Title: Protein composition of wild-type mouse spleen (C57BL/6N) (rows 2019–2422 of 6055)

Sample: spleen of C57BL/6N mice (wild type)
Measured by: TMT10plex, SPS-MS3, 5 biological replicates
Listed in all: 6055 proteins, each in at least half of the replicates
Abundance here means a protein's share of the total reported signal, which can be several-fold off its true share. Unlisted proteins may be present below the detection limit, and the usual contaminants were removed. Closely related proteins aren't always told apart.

rank	gene	protein	amount (ppm)
2019	Uhrf1	E3 ubiquitin-protein ligase UHRF1	80
2020	Ahsp	Alpha-hemoglobin-stabilizing protein	80
2021	Gnl3	Guanine nucleotide-binding protein-like 3	80
2022	Parn	Poly(A)-specific ribonuclease PARN	80
2023	Emc7	Endoplasmic reticulum membrane protein complex subunit 7	80
2024	Tollip	Toll-interacting protein	80
2025	Nek7	Serine/threonine-protein kinase Nek7	80
2026	Snip1	Smad nuclear-interacting protein 1	80
2027	Cd47	Leukocyte surface antigen CD47	80
2028	Acyp1	Acylphosphatase-1	80
2029	Gabarap/Gabarapl1	Gamma-aminobutyric acid receptor-associated protein	79
2030	Ptgr1	Prostaglandin reductase 1	79
2031	Dnajb4	DnaJ homolog subfamily B member 4	79
2032	Gtf3c2	General transcription factor 3C polypeptide 2	79
2033	Ep300	Histone acetyltransferase p300	79
2034	Cse1l	Exportin-2	79
2035	Akr1b8	Aldose reductase-related protein 2	79
2036	S100a10	Protein S100-A10	79
2037	Fadd	FAS-associated death domain protein	79
2038	Plvap	Plasmalemma vesicle-associated protein	79
2039	A1bg	Alpha-1B-glycoprotein	79
2040	Aspscr1	Tether containing UBX domain for GLUT4	79
2041	Nfrkb	Nuclear factor related to kappa-B-binding protein	79
2042	Nup62	Nuclear pore glycoprotein p62	78
2043	Dglucy	D-glutamate cyclase, mitochondrial	78
2044	Fblim1	Filamin-binding LIM protein 1	78
2045	Polb	DNA polymerase beta	78
2046	Gbp6	Guanylate-binding protein 6	78
2047	Chd8	Chromodomain-helicase-DNA-binding protein 8	78
2048	Lactb	Serine beta-lactamase-like protein LACTB, mitochondrial	78
2049	Ctps2	CTP synthase 2	78
2050	Fkbp8	Peptidyl-prolyl cis-trans isomerase FKBP8	78
2051	Ncoa3	Nuclear receptor coactivator 3	78
2052	Nes	Nestin	78
2053	Gsk3b	Glycogen synthase kinase-3 beta	78
2054	Rrp12	RRP12-like protein	78
2055	Zc3h14	Zinc finger CCCH domain-containing protein 14	78
2056	Ptpn23	Tyrosine-protein phosphatase non-receptor type 23	78
2057	Ddah2	Putative hydrolase DDAH2	78
2058	Tfip11	Tuftelin-interacting protein 11	77
2059	Serping1	Plasma protease C1 inhibitor	77
2060	Pcf11	Pre-mRNA cleavage complex 2 protein Pcf11	77
2061	Dhx29	ATP-dependent RNA helicase DHX29	77
2062	Steep1	STING ER exit protein	77
2063	Nfkbie	NF-kappa-B inhibitor epsilon	77
2064	Treml1	Trem-like transcript 1 protein	77
2065	Cab39	Calcium-binding protein 39	77
2066	Hs1bp3	HCLS1-binding protein 3	77
2067	Ncbp3	Nuclear cap-binding protein subunit 3	77
2068	Taf15	TAF15 RNA polymerase II, TATA box binding protein (TBP)-associated factor	77
2069	Ctps1	CTP synthase 1	77
2070	Rala	Ras-related protein Ral-A	77
2071	Cd5l	CD5 antigen-like	77
2072	Kank3	KN motif and ankyrin repeat domain-containing protein 3	77
2073	Septin4	Septin-4	77
2074	Pld3	5'-3' exonuclease PLD3	77
2075	Snrpd1	Small nuclear ribonucleoprotein Sm D1	77
2076	Dnase2	Deoxyribonuclease-2-alpha	77
2077	Cnrip1	CB1 cannabinoid receptor-interacting protein 1	77
2078	Dmap1	DNA methyltransferase 1-associated protein 1	77
2079	Snap23	Synaptosomal-associated protein 23	77
2080	Cyth1	Cytohesin-1	77
2081	Bles03	UPF0696 protein C11orf68 homolog	76
2082	Zranb2	Zinc finger Ran-binding domain-containing protein 2	76
2083	Iqsec1	IQ motif and SEC7 domain-containing protein 1	76
2084	Strn3	Striatin-3	76
2085	Capns1	Calpain small subunit 1	76
2086	Usp4	Ubiquitin carboxyl-terminal hydrolase 4	76
2087	Ubxn1	UBX domain-containing protein 1	76
2088	Psmd14	26S proteasome non-ATPase regulatory subunit 14	76
2089	Tap1	Antigen peptide transporter 1	76
2090	Odf2	Outer dense fiber protein 2	76
2091	Tor1aip1	Torsin-1A-interacting protein 1	76
2092	Psmd6	26S proteasome non-ATPase regulatory subunit 6	76
2093	Necap2	Adaptin ear-binding coat-associated protein 2	76
2094	Scpep1	Retinoid-inducible serine carboxypeptidase	76
2095	Adprh	ADP-ribosylhydrolase ARH1	76
2096	Ring1	E3 ubiquitin-protein ligase RING1	75
2097	Stk26	Serine/threonine-protein kinase 26	75
2098	Erap1	Endoplasmic reticulum aminopeptidase 1	75
2099	Frem2	FRAS1-related extracellular matrix protein 2	75
2100	Baz2b	Bromodomain adjacent to zinc finger domain protein 2B	75
2101	Tax1bp1	Tax1-binding protein 1 homolog	75
2102	Gzma	Granzyme A	75
2103	Plcb2	1-phosphatidylinositol 4,5-bisphosphate phosphodiesterase beta-2	75
2104	Mrpl28	Large ribosomal subunit protein bL28m	75
2105	Syne1	Nesprin-1	75
2106	Itgax	Integrin alpha-X	75
2107	Zbtb7a	Zinc finger and BTB domain-containing protein 7A	75
2108	Prmt1	Protein arginine N-methyltransferase 1	75
2109	Hdgfl2	Hepatoma-derived growth factor-related protein 2	75
2110	Eif6	Eukaryotic translation initiation factor 6	75
2111	Lsg1	Large subunit GTPase 1 homolog	75
2112	Senp7	Sentrin-specific protease 7	75
2113	Mogs	Mannosyl-oligosaccharide glucosidase	75
2114	Nab2	NGFI-A-binding protein 2	75
2115	Commd1	COMM domain-containing protein 1	75
2116	Fbxo22	F-box only protein 22	75
2117	Adnp	Activity-dependent neuroprotector homeobox protein	74
2118	Acap2	Arf-GAP with coiled-coil, ANK repeat and PH domain-containing protein 2	74
2119	Bptf	Bromodomain PHD finger transcription factor	74
2120	Grn	Progranulin	74
2121	Creld2	Protein disulfide isomerase Creld2	74
2122	Pes1	Pescadillo homolog	74
2123	Dtymk	Thymidylate kinase	74
2124	Pin4	Peptidyl-prolyl cis-trans isomerase NIMA-interacting 4	74
2125	Fchsd2	F-BAR and double SH3 domains protein 2	74
2126	Hdac1	Histone deacetylase 1	74
2127	Actl6a	Actin-like protein 6A	74
2128	Aatf	Protein AATF	74
2129	Psmb3	Proteasome subunit beta type-3	74
2130	Srpra	Signal recognition particle receptor subunit alpha	74
2131	Becn1	Beclin-1	74
2132	Cbfb	Core-binding factor subunit beta	73
2133	Dmtn	Dematin	73
2134	Pik3r4	Phosphoinositide 3-kinase regulatory subunit 4	73
2135	Eif1ad	Probable RNA-binding protein EIF1AD	73
2136	Thoc7	THO complex subunit 7 homolog	73
2137	Cbl	E3 ubiquitin-protein ligase CBL	73
2138	Znf592	Zinc finger protein 592	73
2139	Zc3h15	Zinc finger CCCH domain-containing protein 15	73
2140	Arfgap1	ADP-ribosylation factor GTPase-activating protein 1	73
2141	Nol8	Nucleolar protein 8	73
2142	Crnkl1	Crooked neck-like protein 1	73
2143	Tom1	Target of Myb1 membrane trafficking protein	73
2144	Ccdc137	Coiled-coil domain-containing protein 137	73
2145	Zhx2	Zinc fingers and homeoboxes protein 2	73
2146	Rnaseh2a	Ribonuclease H2 subunit A	73
2147	Ly9	T-lymphocyte surface antigen Ly-9	73
2148	Shc1	SHC-transforming protein 1	73
2149	Irf3	Interferon regulatory factor 3	73
2150	Txnrd2	Thioredoxin reductase 2, mitochondrial	73
2151	Gak	Cyclin-G-associated kinase	73
2152	Cdkn2c	Cyclin-dependent kinase 4 inhibitor C	73
2153	Fam98b	Protein FAM98B	73
2154	Psmb2	Proteasome subunit beta type-2	72
2155	Trim25	E3 ubiquitin/ISG15 ligase TRIM25	72
2156	Nck2	Cytoplasmic protein NCK2	72
2157	Tnip1	TNFAIP3-interacting protein 1	72
2158	Q8K039	Uncharacterized protein KIAA1143 homolog	72
2159	Chchd6	MICOS complex subunit Mic25	72
2160	Mex3d/Mex3b/Mex3c	RNA-binding protein MEX3D	72
2161	Rab10	Ras-related protein Rab-10	72
2162	Aamdc	Mth938 domain-containing protein	72
2163	Xpnpep1	Xaa-Pro aminopeptidase 1	72
2164	Kif2a	Kinesin-like protein KIF2A	72
2165	Ctsc	Dipeptidyl peptidase 1	72
2166	Cirbp	Cold-inducible RNA-binding protein	72
2167	Prkd2	Serine/threonine-protein kinase D2	72
2168	Lrrc59	Leucine-rich repeat-containing protein 59	71
2169	Kdm1a	Lysine-specific histone demethylase 1A	71
2170	Eif4a2	Eukaryotic initiation factor 4A-II	71
2171	Man1a1	Mannosyl-oligosaccharide 1,2-alpha-mannosidase IA	71
2172	Nhlrc2	NHL repeat-containing protein 2	71
2173	Ddx24	ATP-dependent RNA helicase DDX24	71
2174	Kiaa0513	Uncharacterized protein KIAA0513	71
2175	Col6a5	Collagen alpha-5(VI) chain	71
2176	Znf512	Zinc finger protein 512	71
2177	Mavs	Mitochondrial antiviral-signaling protein	71
2178	Bag1	BAG family molecular chaperone regulator 1	71
2179	Wdr91	WD repeat-containing protein 91	71
2180	Mov10	Putative helicase MOV-10	71
2181	Rab2a	Ras-related protein Rab-2A	71
2182	Armc6	Armadillo repeat-containing protein 6	71
2183	Rpl37	Large ribosomal subunit protein eL37	71
2184	Mrpl51	Large ribosomal subunit protein mL51	71
2185	Gfpt1	Glutamine--fructose-6-phosphate aminotransferase [isomerizing] 1	71
2186	Papss1	Bifunctional 3'-phosphoadenosine 5'-phosphosulfate synthase 1	71
2187	Xrn1	5'-3' exoribonuclease 1	71
2188	Ublcp1	Ubiquitin-like domain-containing CTD phosphatase 1	71
2189	Taok1	Serine/threonine-protein kinase TAO1	70
2190	Cisd2	CDGSH iron-sulfur domain-containing protein 2	70
2191	Rif1	Telomere-associated protein RIF1	70
2192	Cetn2	Centrin-2	70
2193	Slc12a2	Solute carrier family 12 member 2	70
2194	Anp32e	Acidic leucine-rich nuclear phosphoprotein 32 family member E	70
2195	Vamp3	Vesicle-associated membrane protein 3	70
2196	Otulin	Ubiquitin thioesterase otulin	70
2197	Ubp1	Upstream-binding protein 1	70
2198	Srsf7	Serine/arginine-rich splicing factor 7	70
2199	Lamtor1	Ragulator complex protein LAMTOR1	70
2200	Galk2	N-acetylgalactosamine kinase	70
2201	Lrrc57	Leucine-rich repeat-containing protein 57	70
2202	Ifi204	Interferon-activable protein 204	70
2203	Ddx52	Probable ATP-dependent RNA helicase DDX52	70
2204	Eif1	Eukaryotic translation initiation factor 1	70
2205	Ctdp1	RNA polymerase II subunit A C-terminal domain phosphatase	70
2206	Foxp1	Forkhead box protein P1	70
2207	Ddx47	Probable ATP-dependent RNA helicase DDX47	69
2208	Cnot2	CCR4-NOT transcription complex subunit 2	69
2209	Mnat1	CDK-activating kinase assembly factor MAT1	69
2210	Hspa12a	Heat shock 70 kDa protein 12A	69
2211	Polr2e	DNA-directed RNA polymerases I, II, and III subunit RPABC1	69
2212	Ppfibp1	Liprin-beta-1	69
2213	Pik3c3	Phosphatidylinositol 3-kinase catalytic subunit type 3	69
2214	Nfatc1	Nuclear factor of activated T-cells, cytoplasmic 1	69
2215	Pqbp1	Polyglutamine-binding protein 1	69
2216	Adss2	Adenylosuccinate synthetase isozyme 2	69
2217	Msra	Mitochondrial peptide methionine sulfoxide reductase	69
2218	Gnpda1	Glucosamine-6-phosphate deaminase 1	69
2219	Igf2r	Cation-independent mannose-6-phosphate receptor	69
2220	Gnb2	Guanine nucleotide-binding protein G(I)/G(S)/G(T) subunit beta-2	69
2221	Stat6	Signal transducer and transcription activator 6	69
2222	Reps1	RalBP1-associated Eps domain-containing protein 1	69
2223	Lamp2	Lysosome-associated membrane glycoprotein 2	69
2224	Tbcel	Tubulin-specific chaperone cofactor E-like protein	69
2225	Rsrc2	Arginine/serine-rich coiled-coil protein 2	69
2226	Nkiras2	NF-kappa-B inhibitor-interacting Ras-like protein 2	68
2227	Bsdc1	BSD domain-containing protein 1	68
2228	Setd2	Histone-lysine N-methyltransferase SETD2	68
2229	Mtatp8	ATP synthase F(0) complex subunit 8	68
2230	Bag6	Large proline-rich protein BAG6	68
2231	Morf4l1	Mortality factor 4-like protein 1	68
2232	Dcaf13	DDB1- and CUL4-associated factor 13	68
2233	Dbn1	Drebrin	68
2234	Rab11fip1	Rab11 family-interacting protein 1	68
2235	Arhgap15	Rho GTPase-activating protein 15	68
2236	Tp53bp1	TP53-binding protein 1	68
2237	Rcor1	REST corepressor 1	68
2238	Kin	DNA/RNA-binding protein KIN17	68
2239	Irag2	Inositol 1,4,5-triphosphate receptor associated 2	68
2240	Wdr37	WD repeat-containing protein 37	68
2241	Dgkz	Diacylglycerol kinase zeta	68
2242	Spart	Spartin	68
2243	Ccdc47	PAT complex subunit CCDC47	68
2244	Suz12	Polycomb protein Suz12	68
2245	Aftph	Aftiphilin	68
2246	Eif3l	Eukaryotic translation initiation factor 3 subunit L	68
2247	Mrpl9	Large ribosomal subunit protein bL9m	67
2248	Wdr44	WD repeat-containing protein 44	67
2249	Gss	Glutathione synthetase	67
2250	Lrch3	DISP complex protein LRCH3	67
2251	Timm10	Mitochondrial import inner membrane translocase subunit Tim10	67
2252	Stam2	Signal transducing adapter molecule 2	67
2253	Gna13	Guanine nucleotide-binding protein subunit alpha-13	67
2254	Ighv6-3	Immunoglobulin heavy variable 6-3	67
2255	Ank3	Ankyrin-3	67
2256	Ctsl	Procathepsin L	67
2257	Ggh	Gamma-glutamyl hydrolase	67
2258	Cenpc	Centromere protein C	67
2259	Znf326	DBIRD complex subunit ZNF326	67
2260	Cd2bp2	CD2 antigen cytoplasmic tail-binding protein 2	67
2261	Sec22b	Vesicle-trafficking protein SEC22b	67
2262	Abr	Active breakpoint cluster region-related protein	67
2263	Plrg1	Pleiotropic regulator 1	67
2264	Rgs18	Regulator of G-protein signaling 18	67
2265	Serpinf2	Alpha-2-antiplasmin	67
2266	Uba5	Ubiquitin-like modifier-activating enzyme 5	67
2267	Hpgd	15-hydroxyprostaglandin dehydrogenase [NAD(+)]	67
2268	Esf1	ESF1 homolog	67
2269	Nudcd2	NudC domain-containing protein 2	67
2270	Nup35	Nucleoporin NUP35	67
2271	Cav1	Caveolin-1	67
2272	Pum3	Pumilio homolog 3	67
2273	Mccc2	Methylcrotonoyl-CoA carboxylase beta chain, mitochondrial	67
2274	Arvcf	Splicing regulator ARVCF	67
2275	Prph	Peripherin	66
2276	Srp19	Signal recognition particle 19 kDa protein	66
2277	Nudt2	Bis(5'-nucleosyl)-tetraphosphatase [asymmetrical]	66
2278	Afap1l2	Actin filament-associated protein 1-like 2	66
2279	Rbm27	RNA-binding protein 27	66
2280	Bmp2k	BMP-2-inducible protein kinase	66
2281	Thoc1	THO complex subunit 1	66
2282	Rfc4	Replication factor C subunit 4	66
2283	Eny2	Transcription and mRNA export factor ENY2	66
2284	Scrib	Protein scribble homolog	66
2285	Gm45808	Predicted gene 45808	66
2286	Ctbs	Di-N-acetylchitobiase	66
2287	Rps6ka5	Ribosomal protein S6 kinase alpha-5	66
2288	Rtn4	Reticulon-4	66
2289	Akna	Microtubule organization protein AKNA	66
2290	Morc3	MORC family CW-type zinc finger protein 3	65
2291	Uba7	Ubiquitin-like modifier-activating enzyme 7	65
2292	Ube3a	Ubiquitin-protein ligase E3A	65
2293	Usf2	Upstream stimulatory factor 2	65
2294	Sdcbp	Syntenin-1	65
2295	Eif2ak2	Interferon-induced, double-stranded RNA-activated protein kinase	65
2296	Mtfr1l	Mitochondrial fission regulator 1-like	65
2297	Guk1	Guanylate kinase	65
2298	Trim56	E3 ubiquitin-protein ligase TRIM56	65
2299	Erc1	ELKS/Rab6-interacting/CAST family member 1	65
2300	Tnip2	TNFAIP3-interacting protein 2	65
2301	Wdr5	WD repeat-containing protein 5	65
2302	Ccs	Copper chaperone for superoxide dismutase	65
2303	Casp1	Caspase-1	65
2304	Ctsa	Lysosomal protective protein	65
2305	Hspa14	Heat shock 70 kDa protein 14	65
2306	Vps28	Vacuolar protein sorting-associated protein 28 homolog	65
2307	Psmb4	Proteasome subunit beta type-4	65
2308	Mif	Macrophage migration inhibitory factor	65
2309	Get3	ATPase GET3	65
2310	Myo9a	Unconventional myosin-IXa	65
2311	Araf	Serine/threonine-protein kinase A-Raf	65
2312	Ripk1	Receptor-interacting serine/threonine-protein kinase 1	65
2313	Sec62	Translocation protein SEC62	64
2314	Rapgef6	Rap guanine nucleotide exchange factor (GEF) 6	64
2315	Riox1	Ribosomal oxygenase 1	64
2316	Psmd10	26S proteasome non-ATPase regulatory subunit 10	64
2317	Itpr1	Inositol 1,4,5-trisphosphate-gated calcium channel ITPR1	64
2318	Hsd17b12	Very-long-chain 3-oxoacyl-CoA reductase	64
2319	Slain2	SLAIN motif-containing protein 2	64
2320	Dut	Deoxyuridine 5'-triphosphate nucleotidohydrolase	64
2321	Plekha6	Pleckstrin homology domain-containing family A member 6	64
2322	Ccdc86	Coiled-coil domain-containing protein 86	64
2323	Parp3	Protein mono-ADP-ribosyltransferase PARP3	64
2324	Rnaseh2c	Ribonuclease H2 subunit C	64
2325	Gar1	H/ACA ribonucleoprotein complex subunit 1	64
2326	Tubb1	Tubulin beta-1 chain	64
2327	Nutf2	Nuclear transport factor 2	64
2328	Arl3	ADP-ribosylation factor-like protein 3	64
2329	Ppig	Peptidyl-prolyl cis-trans isomerase G	64
2330	Fcho2	F-BAR domain only protein 2	64
2331	Usp39	Ubiquitin carboxyl-terminal hydrolase 39	64
2332	Chmp2b	Charged multivesicular body protein 2b	64
2333	Morf4l2	Mortality factor 4-like protein 2	63
2334	Apmap	Adipocyte plasma membrane-associated protein	63
2335	Zmat2	Zinc finger matrin-type protein 2	63
2336	Sde2	Splicing regulator SDE2	63
2337	Gorasp2	Golgi reassembly-stacking protein 2	63
2338	Gng5	Guanine nucleotide-binding protein G(I)/G(S)/G(O) subunit gamma-5	63
2339	Itgav	Integrin alpha-V	63
2340	Fmnl2	Formin-like protein 2	63
2341	Otud4	OTU domain-containing protein 4	63
2342	Tsg101	Tumor susceptibility gene 101 protein	63
2343	Tfeb	Transcription factor EB	63
2344	Iscu	Iron-sulfur cluster assembly enzyme ISCU	63
2345	Anks1a	Ankyrin repeat and SAM domain-containing protein 1A	63
2346	Anpep	Aminopeptidase N	63
2347	Copg2	Coatomer subunit gamma-2	63
2348	Irf2bp2	Interferon regulatory factor 2-binding protein 2	63
2349	Mrpl11	Large ribosomal subunit protein uL11m	63
2350	Cyld	Ubiquitin carboxyl-terminal hydrolase CYLD	63
2351	Pon2	Serum paraoxonase/arylesterase 2	63
2352	Abi3	ABI gene family member 3	63
2353	Ngly1	Peptide-N(4)-(N-acetyl-beta-glucosaminyl)asparagine amidase	63
2354	Psmd5	26S proteasome non-ATPase regulatory subunit 5	63
2355	Ap1g1	AP-1 complex subunit gamma-1	63
2356	Cdk12	Cyclin-dependent kinase 12	62
2357	Slc25a1	Tricarboxylate transport protein, mitochondrial	62
2358	Dcp1a	mRNA-decapping enzyme 1A	62
2359	Kmt2d	Histone-lysine N-methyltransferase 2D	62
2360	Rrp1b	Ribosomal RNA processing protein 1 homolog B	62
2361	M6pr	Cation-dependent mannose-6-phosphate receptor	62
2362	Rbbp5	Retinoblastoma-binding protein 5	62
2363	Tiprl	TIP41-like protein	62
2364	Rab21	Ras-related protein Rab-21	62
2365	Cops7a	COP9 signalosome complex subunit 7a	62
2366	Prkar2b	cAMP-dependent protein kinase type II-beta regulatory subunit	62
2367	Atad1	Outer mitochondrial transmembrane helix translocase	62
2368	Itga8	Integrin alpha-8	62
2369	Ciapin1	Anamorsin	62
2370	Prkab1	5'-AMP-activated protein kinase subunit beta-1	62
2371	Mrpl44	Large ribosomal subunit protein mL44	62
2372	Prss34	Mast cell protease-11	62
2373	Ndufa2	NADH dehydrogenase [ubiquinone] 1 alpha subcomplex subunit 2	62
2374	Dhx38	Pre-mRNA-splicing factor ATP-dependent RNA helicase PRP16	62
2375	Ecm1	Extracellular matrix protein 1	61
2376	Ms4a1	B-lymphocyte antigen CD20	61
2377	Vwa1	von Willebrand factor A domain-containing protein 1	61
2378	Sh3pxd2a	SH3 and PX domain-containing protein 2A	61
2379	Dtnbp1	Dysbindin	61
2380	Git1	ARF GTPase-activating protein GIT1	61
2381	Srgap2	SLIT-ROBO Rho GTPase-activating protein 2	61
2382	Rras2	Ras-related protein R-Ras2	61
2383	Ppp2r5d	Serine/threonine-protein phosphatase 2A 56 kDa regulatory subunit	61
2384	Mdp1	Magnesium-dependent phosphatase 1	61
2385	Lin7c	Protein lin-7 homolog C	61
2386	Fli1	Friend leukemia integration 1 transcription factor	61
2387	Nbn	Nibrin	61
2388	Spen	Msx2-interacting protein	61
2389	Ndufa11	NADH dehydrogenase [ubiquinone] 1 alpha subcomplex subunit 11	61
2390	Baz1a	Bromodomain adjacent to zinc finger domain protein 1A	61
2391	Arhgef18	Rho guanine nucleotide exchange factor 18	61
2392	Dok2	Docking protein 2	61
2393	Map2k4	Dual specificity mitogen-activated protein kinase kinase 4	61
2394	Mpi	Mannose-6-phosphate isomerase	61
2395	As3mt	Arsenite methyltransferase	61
2396	Eef1e1	Eukaryotic translation elongation factor 1 epsilon-1	61
2397	Mrpl27	Large ribosomal subunit protein bL27m	61
2398	Akt1	RAC-alpha serine/threonine-protein kinase	61
2399	Cpa1	Carboxypeptidase A1	61
2400	Abraxas2	BRISC complex subunit Abraxas 2	61
2401	Chmp7	Charged multivesicular body protein 7	60
2402	Ifit3	Interferon-induced protein with tetratricopeptide repeats 3	60
2403	Il4i1	L-amino-acid oxidase	60
2404	Hmg20a	High mobility group protein 20A	60
2405	Nob1	RNA-binding protein NOB1	60
2406	Iba57	Iron-sulfur cluster assembly factor IBA57, mitochondrial	60
2407	Plekho1	Pleckstrin homology domain-containing family O member 1	60
2408	Vma22	Vacuolar ATPase assembly protein VMA22	60
2409	Lgals3bp	Galectin-3-binding protein	60
2410	Ccm2	Cerebral cavernous malformations protein 2 homolog	60
2411	Hypk	Huntingtin-interacting protein K	60
2412	Ube2k	Ubiquitin-conjugating enzyme E2 K	60
2413	Cpsf3	Cleavage and polyadenylation specificity factor subunit 3	60
2414	Pepd	Xaa-Pro dipeptidase	60
2415	Exoc1	Exocyst complex component 1	60
2416	Myo6	Unconventional myosin-VI	60
2417	Fgfr1op2	FGFR1 oncogene partner 2 homolog	60
2418	Gusb	Beta-glucuronidase	60
2419	Stag1	Cohesin subunit SA-1	60
2420	Vps29	Vacuolar protein sorting-associated protein 29	60
2421	Prkrip1	PRKR-interacting protein 1	60
2422	Exoc8	Exocyst complex component 8	60